== Plasmodium falciparum PF3D7_0628300, choline/ethanolaminephosphotransferase, putative ==

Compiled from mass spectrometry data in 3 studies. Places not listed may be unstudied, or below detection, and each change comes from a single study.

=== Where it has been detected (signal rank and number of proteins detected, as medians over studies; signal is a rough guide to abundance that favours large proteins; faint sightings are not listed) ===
cultured cells	#64 of 440 (1 study)
cultured cells (Plasmodium falciparum with Homo sapiens)	#1400 of 2500 (1 study)

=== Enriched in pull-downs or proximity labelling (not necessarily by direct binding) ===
probe pull-downs from saponin-freed Plasmodium falciparum 3D7 blood-stage parasites; probe 1590 pull-down vs DMSO control: quantified only in probe 1590 (n=3)